# EPRS1 (Bifunctional glutamate/proline--tRNA ligase), Homo sapiens [P07814] (entries 1 to 269 of 1349)

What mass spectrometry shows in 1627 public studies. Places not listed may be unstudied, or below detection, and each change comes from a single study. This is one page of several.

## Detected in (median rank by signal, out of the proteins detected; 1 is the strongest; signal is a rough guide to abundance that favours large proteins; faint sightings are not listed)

  RC-K8 cells  no. 3 of 7800 (1 study)
  HaCaT cells (Homo sapiens with Human alphaherpesvirus 1)  no. 23 of 5800 (1 study)
  fibroblasts (Homo sapiens with human cytomegalovirus)  no. 25 of 6600 (1 study)
  mammary epithelial and breast cancer cell lines  no. 23 of 4300 (1 study)
  THP-1 macrophages (Homo sapiens with Vaccinia virus)  no. 30 of 7200 (1 study)
  urothelial cells (Homo sapiens with BK polyomavirus)  no. 31 of 7500 (1 study)
  mammary xenograft tumor (Homo sapiens with Mus musculus)  no. 33 of 8100 (1 study)
  urothelial cells  no. 32 of 7500 (1 study)
  NCI-H929 cells  no. 35 of 8500 (1 study)
  cervical squamous cell carcinoma cells  no. 31 of 6300 (1 study)
  OCI-Ly1 cells  no. 35 of 7900 (1 study)
  KMS-34 cells  no. 28 of 4700 (1 study)
  renal proximal tubular epithelial cells  no. 36 of 7500 (1 study)
  renal proximal tubular epithelial cells (Homo sapiens with BK polyomavirus)  no. 37 of 7500 (1 study)
  SNU-C5 cells (Homo sapiens with Escherichia coli)  no. 42 of 9100 (1 study)
  JJN-3 cells  no. 41 of 8400 (1 study)
  SNU-C5 cells  no. 43 of 8000 (1 study)
  ovarian clear cell carcinoma cells  no. 40 of 6100 (1 study)
  LS180 cells  no. 54 of 11000 (1 study)
  Hep3B2.1-7 cells  no. 43 of 6600 (1 study)
  HFFF-TERT fibroblasts (Homo sapiens with Human betaherpesvirus 5)  no. 44 of 7000 (2 studies, 26 to 63)
  osteosarcoma cells  no. 46 of 7100 (1 study)
  NCI-H1568 cells  no. 47 of 7200 (1 study)
  MEL202 R625G-DEG cells  no. 50 of 7900 (1 study)
  HFFF2 cells (Homo sapiens with Human betaherpesvirus 5)  no. 47 of 6800 (1 study)
  SW480 and SW620 cells  no. 37 of 3700 (1 study)
  MDA-MB-468 cells  no. 46 of 5600 (5 studies, 37 to 89)
  kidney tubular epithelial cells  no. 59 of 9200 (1 study)
  A549-hACE2 cells (Homo sapiens with Severe acute respiratory syndrome coronavirus 2)  no. 51 of 6700 (1 study)
  Patu-T cells  no. 33 of 2800 (1 study)
  LM2 cells  no. 54 of 7400 (1 study)
  urothelial tumoroids  no. 39 of 3800 (1 study)
  A549-hACE2 cells  no. 52 of 6700 (1 study)
  T2 cells  no. 45 of 4700 (1 study)
  lymphoblastoid cells  no. 40 of 3600 (2 studies, 29 to 51)
  intervertebral disc (Homo sapiens with Mycobacterium tuberculosis)  no. 25 of 1400 (1 study)
  U1 cells (Homo sapiens with Human immunodeficiency virus 1)  no. 54 of 6400 (1 study)
  KM12L4a cells  no. 51 of 5600 (1 study)
  1BR3-hTERT cells  no. 59 of 7400 (1 study)
  low-grade serous ovarian cancer cells  no. 40 of 3400 (1 study)
  K029A cells  no. 56 of 6600 (1 study)
  giant cell tumor of bone cells  no. 58 of 7000 (1 study)
  HFFF-TERT fibroblasts  no. 58 of 6900 (2 studies, 52 to 63)
  MCF7 and T47D cells  no. 60 of 7400 (1 study)
  TEX cells  no. 58 of 6800 (1 study)
  cancer cell lines  no. 59 of 6900 (2 studies, 51 to 67)
  GSC456 glioblastoma stem cells  no. 60 of 7000 (1 study)
  HFFF-TERT fibroblasts (Homo sapiens with Vaccinia virus)  no. 62 of 6900 (2 studies, 56 to 67)
  UPMD2 cells  no. 43 of 3200 (1 study)
  D283 Med cells  no. 78 of 9600 (1 study)
  HFFF2 cells  no. 66 of 6700 (1 study)
  Huh7 cells (Homo sapiens with SARS coronavirus)  no. 67 of 6500 (1 study)
  SNU-423 cells  no. 68 of 6600 (1 study)
  MRC-5 cells (Homo sapiens with Simian adenovirus Y25 with Severe acute respiratory syndrome coronavirus 2)  no. 65 of 5900 (1 study)
  luminal progenitor cells  no. 65 of 5800 (1 study)
  SW1710 cells  no. 44 of 2500 (1 study)
  fibroblasts (Homo sapiens with Murine respirovirus)  no. 75 of 7300 (1 study)
  urothelial tumor cells  no. 54 of 3700 (1 study)
  SK-N-SH cells (Homo sapiens with Severe acute respiratory syndrome coronavirus 2)  no. 62 of 4600 (1 study)
  OCI-AML2 cells  no. 66 of 5200 (2 studies, 59 to 74)
  bladder cancer cell lines  no. 66 of 4900 (1 study)
  internal thoracic artery endothelial cells  no. 52 of 3000 (1 study)
  Huh7 cells (Homo sapiens with Severe acute respiratory syndrome coronavirus 2)  no. 74 of 5900 (2 studies, 60 to 89)
  GP2d cells  no. 78 of 6200 (1 study)
  A549 cells (Homo sapiens with Simian adenovirus Y25 with Severe acute respiratory syndrome coronavirus 2)  no. 80 of 6400 (1 study)
  iPSC-derived neuronal cells  no. 88 of 7600 (1 study)
  osteoblasts  no. 86 of 7100 (1 study)
  embryoid bodies  no. 87 of 7200 (1 study)
  KBM-7 cells  no. 90 of 7500 (1 study)
  A549 cells (Homo sapiens with Human adenovirus C serotype 5)  no. 79 of 5600 (1 study)
  293T cells (Homo sapiens with Severe acute respiratory syndrome coronavirus 2)  no. 93 of 7600 (1 study)
  MDA-MB-231-LM2 cells  no. 80 of 5600 (1 study)
  UPMM2 cells  no. 60 of 3000 (1 study)
  retinal pigment epithelium  no. 93 of 7100 (1 study)
  U937 cells  no. 81 of 5400 (6 studies, 44 to 450)
  HCCLM3 cells  no. 85 of 5800 (1 study)
  SGBS preadipocytes  no. 57 of 2600 (1 study)
  SCC13 cells  no. 74 of 4400 (1 study)
  LNCaP-abl cells  no. 49 of 1900 (1 study)
  mesangial cells  no. 94 of 6800 (1 study)
  tumor  no. 91 of 6200 (1 study)
  1321N1 cells  no. 120 of 11000 (1 study)
  UPMM3 cells  no. 67 of 3200 (1 study)
  cultured cancer cells  no. 110 of 8300 (1 study)
  A673 cells  no. 92 of 5900 (2 studies, 39 to 140)
  prostate tumor orthograft (Homo sapiens with Mus musculus)  no. 65 of 3000 (1 study)
  SKM-1 cells  no. 94 of 6000 (1 study)
  stem cell-derived cerebral organoids  no. 92 of 5600 (1 study)
  HFFF-TERT fibroblasts (Homo sapiens with human cytomegalovirus)  no. 94 of 5800 (1 study)
  naive pluripotent stem cells  no. 82 of 4300 (1 study)
  iPS cells  no. 73 of 3400 (5 studies, 50 to 660)
  AsPC-1 cells  no. 81 of 4000 (3 studies, 77 to 150)
  Ewing sarcoma xenograft tumors (Homo sapiens with Mus musculus)  no. 96 of 5600 (1 study)
  HLE-B3 cells  no. 88 of 4600 (1 study)
  THP-1 cells (Homo sapiens with Semliki Forest virus)  no. 92 of 4900 (1 study)
  RD cells (Homo sapiens with Enterovirus A71)  no. 67 of 2600 (1 study)
  LM3 cells  no. 96 of 5300 (1 study)
  OKF6/TERT1 cells  no. 86 of 4100 (1 study)
  AC16 cells (Homo sapiens with Severe acute respiratory syndrome coronavirus 2)  no. 91 of 4400 (1 study)
  RERF-LC-KJ cells  no. 79 of 3300 (1 study)
  SIG-M5 cells  no. 110 of 5800 (1 study)
  pleura  no. 100 of 5500 (1 study)
  Huh7 cells (Homo sapiens with MERS coronavirus)  no. 120 of 6900 (1 study)
  KG-1 cells  no. 110 of 6000 (1 study)
  low-grade serous ovarian carcinoma cell lines  no. 100 of 5500 (1 study)
  Caco-2 cells (Homo sapiens with Severe acute respiratory syndrome coronavirus 2)  no. 100 of 5100 (4 studies, 63 to 310)
  differentiated neural progenitor cells  no. 110 of 5900 (1 study)
  293T cells  no. 110 of 5400 (2 studies, 87 to 120)
  Ewing sarcoma cells  no. 120 of 7300 (1 study)
  HL-60 cells  no. 99 of 4600 (6 studies, 44 to 670)
  RPMI-8226 cells  no. 100 of 4900 (3 studies, 24 to 380)
  HK-2 cells (Homo sapiens with Severe acute respiratory syndrome coronavirus 2)  no. 98 of 4300 (1 study)
  pericytes  no. 120 of 6500 (1 study)
  ERα-CALUX cells  no. 100 of 4700 (1 study)
  ABC-1 cells  no. 89 of 3300 (1 study)
  OCI-AML5 cells  no. 120 of 5900 (1 study)
  Kasumi-1 cells  no. 100 of 4500 (3 studies, 78 to 150)
  WM-266-4 cells  no. 77 of 2500 (1 study)
  RKO cells  no. 110 of 5200 (9 studies, middle half 82 to 120)
  Hs 578T cells  no. 120 of 5600 (2 studies)
  sensorimotor cortex  no. 90 of 3200 (1 study)
  LNCaP cells  no. 110 of 5000 (8 studies, middle half 58 to 300)
  A549-ACE2 cells  no. 120 of 5700 (3 studies, 50 to 660)
  iPSC-derived neural cells  no. 140 of 8300 (1 study)
  Tig120 fibroblasts  no. 95 of 3500 (1 study)
  BPH1 cells  no. 65 of 1600 (1 study)
  A-498 cells  no. 120 of 5300 (2 studies, 67 to 180)
  middle temporal gyrus  no. 95 of 3200 (1 study)
  A549-ACE2 cells (Homo sapiens with Severe acute respiratory syndrome coronavirus 2)  no. 130 of 5700 (3 studies, 50 to 690)
  MD55A3 cells  no. 150 of 7700 (1 study)
  SCaBER cells  no. 120 of 5400 (1 study)
  PLB-985 cells  no. 130 of 5900 (1 study)
  intervertebral disc  no. 63 of 1400 (1 study)
  C-28/I2 cells  no. 100 of 3800 (1 study)
  hTERT RPE-1 cells  no. 140 of 7100 (3 studies, 70 to 670)
  fibroblasts (Homo sapiens with Human betaherpesvirus 5)  no. 140 of 6900 (1 study)
  92-1 cells  no. 93 of 2900 (1 study)
  iPSC-derived retinal pigment epithelium  no. 150 of 7600 (1 study)
  Panc 10.05 cells  no. 130 of 5500 (1 study)
  OCI-AML3 cells  no. 120 of 4300 (3 studies, 50 to 310)
  TIG-3 cells  no. 140 of 6700 (1 study)
  PC-3 cells  no. 130 of 5200 (11 studies, middle half 120 to 410)
  OECM-1 cells  no. 150 of 6700 (1 study)
  BT-549 cells  no. 140 of 5900 (4 studies, 60 to 680)
  CD4+CCR6+ T cells  no. 130 of 5000 (1 study)
  CD34+ hematopoietic stem/progenitor cells  no. 150 of 7000 (1 study)
  SK-N-BE(2) cells (Homo sapiens with Human alphaherpesvirus 3)  no. 140 of 5600 (1 study)
  PC-3 and PC-3M cells  no. 97 of 2600 (1 study)
  bone marrow stromal stem cells  no. 120 of 3700 (1 study)
  placenta barrier model  no. 160 of 7000 (1 study)
  MM6 cells  no. 150 of 5900 (1 study)
  mesenchymal stem cells  no. 130 of 4800 (4 studies, 47 to 680)
  HUVEC-CS cells  no. 150 of 5900 (1 study)
  SW1990 cells  no. 160 of 7000 (1 study)
  ML-2 cells  no. 150 of 5800 (1 study)
  H4 cells  no. 140 of 5100 (1 study)
  HEL92.1.7 cells  no. 150 of 5800 (1 study)
  TT cells  no. 180 of 8100 (1 study)
  WM239A cells  no. 170 of 7200 (1 study)
  N/TERT keratinocytes  no. 140 of 4700 (1 study)
  ME-1 cells  no. 160 of 5800 (1 study)
  Mono-Mac-6 cells  no. 160 of 6000 (1 study)
  DLD-1 cells  no. 130 of 3800 (9 studies, middle half 110 to 520)
  LNCaP AI cells  no. 170 of 6700 (1 study)
  MKL-1 cells (Homo sapiens with Merkel cell polyomavirus)  no. 130 of 3900 (1 study)
  MOLT-4 cells  no. 160 of 5600 (2 studies, 110 to 200)
  NT2-D1 cells  no. 140 of 4800 (1 study)
  pancreatic neuroendocrine neoplasm  no. 180 of 7000 (1 study)
  testis  no. 130 of 3900 (2 studies, 72 to 190)
  HCC827 cells  no. 140 of 4500 (2 studies, 63 to 230)
  EOL-1 cells  no. 160 of 5900 (1 study)
  UM-UC-3 cells  no. 140 of 4100 (2 studies, 62 to 220)
  Expi293F cells  no. 130 of 3400 (1 study)
  SW48 cells  no. 130 of 3400 (1 study)
  SF188 cells  no. 110 of 2800 (1 study)
  NUGC cells  no. 100 of 2200 (1 study)
  A375 cells  no. 160 of 5600 (16 studies, middle half 140 to 320)
  JeKo-1 cells  no. 160 of 5500 (1 study)
  KG-1a cells  no. 170 of 6000 (1 study)
  gastric cancer cell lines  no. 190 of 7500 (1 study)
  nasal mucosa  no. 140 of 4000 (1 study)
  acute myeloid leukemia cells  no. 150 of 4300 (1 study)
  A549 cells (Homo sapiens with Influenza B virus)  no. 160 of 5300 (1 study)
  BxPC-3 cells  no. 130 of 3300 (3 studies, 130 to 190)
  B-ALL cells  no. 97 of 1800 (1 study)
  NCM460 cells  no. 84 of 1300 (1 study)
  valve interstitial cells  no. 200 of 7600 (1 study)
  THP-1 cells (Homo sapiens with Mycobacterium marinum)  no. 130 of 3100 (1 study)
  NCI-H838 cells  no. 130 of 3100 (1 study)
  HCT116 cells  no. 170 of 5100 (34 studies, middle half 100 to 330)
  SET-2 cells  no. 180 of 5900 (1 study)
  prostate tumor xenograft  no. 91 of 1500 (1 study)
  THP-1 cells  no. 160 of 4400 (20 studies, middle half 100 to 380)
  A549 cells (Homo sapiens with Influenza A virus)  no. 200 of 7100 (4 studies, 150 to 380)
  A549 cells  no. 190 of 6200 (33 studies, middle half 110 to 390)
  synovial membrane  no. 200 of 7000 (1 study)
  SK-MEL-28 cells  no. 200 of 7000 (2 studies, 74 to 330)
  H4 neuroglioma cells  no. 140 of 3500 (1 study)
  myospheres  no. 120 of 2500 (1 study)
  ACHN cells  no. 140 of 3400 (1 study)
  PL-21 cells  no. 180 of 5700 (1 study)
  RS4;11 cells  no. 190 of 5800 (1 study)
  U2OS cells  no. 170 of 4800 (20 studies, middle half 84 to 340)
  THP-1 macrophages  no. 160 of 4000 (10 studies, middle half 110 to 540)
  iPSC-derived astrocytes (Homo sapiens with JC polyomavirus)  no. 220 of 7600 (1 study)
  WaGa cells (Homo sapiens with Merkel cell polyomavirus)  no. 160 of 4200 (1 study)
  WPMY-1 cells  no. 140 of 3100 (1 study)
  tumor pericytes  no. 190 of 5600 (1 study)
  BJ-5ta cells  no. 200 of 6400 (1 study)
  CHME3 cells  no. 160 of 3800 (1 study)
  U251 cells  no. 190 of 5400 (3 studies, 180 to 490)
  cultured breast cell line  no. 210 of 6900 (1 study)
  SD-1 cells  no. 190 of 5700 (1 study)
  enteroids  no. 200 of 6300 (1 study)
  PEER cells  no. 150 of 3400 (1 study)
  JSQ-3 cells  no. 150 of 3300 (1 study)
  CCRF-CEM cells  no. 160 of 3600 (1 study)
  HepAD38 cells  no. 180 of 4400 (1 study)
  PSN1 cells  no. 250 of 8900 (1 study)
  OCI cells  no. 140 of 2900 (1 study)
  hepatic progenitor cells  no. 160 of 3400 (1 study)
  embryonic stem cells  no. 230 of 7100 (6 studies, 62 to 670)
  intestinal epithelial cell monolayers  no. 200 of 5500 (1 study)
  MM.1S cells  no. 200 of 5600 (8 studies, middle half 140 to 280)
  SKOV3-IP1 cells  no. 220 of 6300 (1 study)
  liver sinusoidal endothelial cells  no. 220 of 6800 (1 study)
  KYSE-270 cells  no. 250 of 8300 (1 study)
  CHP-212 cells  no. 120 of 1900 (1 study)
  SEM cells  no. 250 of 8100 (1 study)
  MOLT-16 cells  no. 160 of 3400 (1 study)
  SCC61 cells  no. 160 of 3300 (1 study)
  induced pluripotent stem cells  no. 230 of 7000 (20 studies, middle half 170 to 490)
  A549 cells (Homo sapiens with Severe acute respiratory syndrome coronavirus 2)  no. 180 of 4100 (4 studies, 73 to 660)
  LS174T cells  no. 190 of 4700 (2 studies, 100 to 280)
  SK-N-SH cells (Homo sapiens with West Nile virus)  no. 160 of 3200 (1 study)
  PeTa cells  no. 170 of 3700 (1 study)
  UT-7 cells  no. 220 of 5900 (1 study)
  SK-N-SH cells (Homo sapiens with Japanese encephalitis virus)  no. 160 of 3200 (1 study)
  prostate cancer organoids  no. 240 of 7100 (1 study)
  BJ fibroblasts  no. 140 of 2500 (1 study)
  VM-Cub-1 cells  no. 140 of 2400 (1 study)
  H9 embryonic stem cells  no. 200 of 4600 (1 study)
  RMG-1 cells  no. 150 of 2500 (1 study)
  ECRF24 cells  no. 170 of 3300 (1 study)
  pericytes (Homo sapiens with Human immunodeficiency virus 1 with Severe acute respiratory syndrome coronavirus 2)  no. 240 of 6500 (1 study)
  LS1034 cells  no. 260 of 7900 (1 study)
  astrocytes  no. 190 of 4000 (3 studies, 180 to 560)
  HEK293T cells  no. 200 of 4700 (50 studies, middle half 86 to 390)
  brain microvascular endothelial cells  no. 220 of 5300 (3 studies, 210 to 670)
  NB4 cells  no. 210 of 4900 (2 studies, 200 to 220)
  SK-N-BE(2) cells  no. 240 of 6600 (2 studies, 140 to 340)
  KARPAS-45 cells  no. 170 of 3400 (1 study)
  MIA PaCa-2 cells  no. 210 of 5100 (13 studies, middle half 160 to 420)
  pericytes (Homo sapiens with Severe acute respiratory syndrome coronavirus 2)  no. 240 of 6500 (1 study)
  P12-ICHIKAWA cells  no. 170 of 3300 (1 study)
  COR-L24 cells  no. 280 of 8500 (1 study)
  DKFZ-BT40 cells  no. 230 of 5600 (1 study)
  HPDE cells  no. 150 of 2500 (1 study)
  Hs 766T cells  no. 150 of 2400 (2 studies, 140 to 150)
  hepatocyte-like cells  no. 180 of 3300 (1 study)
  PNT1A cells  no. 220 of 5300 (1 study)
  dermal lymphatic endothelial cells  no. 210 of 4600 (1 study)
  bone marrow mesenchymal stem cells  no. 190 of 4000 (3 studies, 64 to 900)
  PL45 cells  no. 160 of 2500 (1 study)
  SeAx cells  no. 180 of 3500 (1 study)
  LOUCY cells  no. 190 of 3600 (1 study)
  C1R cells  no. 150 of 2200 (1 study)
  Flp-In T-REx 293 cells  no. 290 of 8300 (1 study)
  NCH82 cells  no. 160 of 2600 (1 study)